Arabidopsis thaliana Transmembrane protein (At2g18690) [AT2G18690]

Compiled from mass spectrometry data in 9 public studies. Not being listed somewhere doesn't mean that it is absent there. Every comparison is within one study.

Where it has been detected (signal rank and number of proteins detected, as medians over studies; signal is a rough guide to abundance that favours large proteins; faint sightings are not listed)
root  rank 930 of 7600 (3 studies, 190 to 1200)
shoot  rank 1700 of 6100 (2 studies, 240 to 3100)
whole plant  rank 2700 of 5600 (2 studies, 1800 to 3500)

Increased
leaves of mature rosette of Arabidopsis thaliana | ciaf1-1 mutant vs wild type Col-0 | 1.9x (n=2)
leaves of 28-day-old Arabidopsis thaliana plants | pNHP1 line vs wild type | 5.6x (n=3)
leaves of 28-day-old Arabidopsis thaliana plants | pNHP2 line vs wild type | 5.1x (n=3)
rosettes of Arabidopsis thaliana Col-0 plants grown in 12 h light/12 h dark | lhy cca1 mutant vs wild type, both at 15 min twilight | 2.6x (n=4)
12-day-old Arabidopsis thaliana seedlings | snap33-1 mutant vs wild type | 7.3x (n=3)
Arabidopsis thaliana Col-0 plants | carbon starvation vs control with carbon | 1.7x (n=4)
Arabidopsis thaliana plants | nitrogen starvation vs control with nitrogen, in atg5 knockout | 5.3x (n=4)
Arabidopsis thaliana plants | nitrogen starvation vs control with nitrogen, in atg7 knockout | 1.9x (n=4)